# pyrB – Aspartate carbamoyltransferase, Bordetella pertussis [Q7VVS5]

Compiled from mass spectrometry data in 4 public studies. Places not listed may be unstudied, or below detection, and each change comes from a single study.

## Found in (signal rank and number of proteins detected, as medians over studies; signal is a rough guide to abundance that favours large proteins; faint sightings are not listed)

- cultured cells	#340 of 1500 (4 studies, 330 to 350)

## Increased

- TCA-precipitated culture supernatant of Bordetella pertussis Tohama I grown in Stainer-Scholte medium | JN1 rplN 5'-UTR mutant vs wild type | 1.7x (n=3)

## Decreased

- Bordetella pertussis Tohama I cultured in Steiner-Scholte medium | hfq deletion vs wild type, both in iron-replete medium | 1.6x (n=4)
- Bordetella pertussis Tohama I cultured in Steiner-Scholte medium | hfq deletion vs wild type, both in iron-depleted medium | 1.8x (n=4)